Title: Os06g0665900 – Thioredoxin O, mitochondrial in Oryza sativa

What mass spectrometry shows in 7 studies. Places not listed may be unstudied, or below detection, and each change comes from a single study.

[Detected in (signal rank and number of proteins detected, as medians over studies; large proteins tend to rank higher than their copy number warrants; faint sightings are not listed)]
leaf (Oryza sativa with Magnaporthe oryzae): rank 790 of 2300 (1 study)
cultured cells: rank 940 of 1900 (1 study)
leaf: rank 1900 of 5400 (4 studies, 340 to 5300)
seedling: rank 1700 of 4200 (1 study)
seed: rank 2400 of 6000 (1 study)
shoot: rank 2400 of 4300 (1 study)
shoot (Oryza sativa with Rhizoctonia solani): rank 2600 of 4300 (1 study)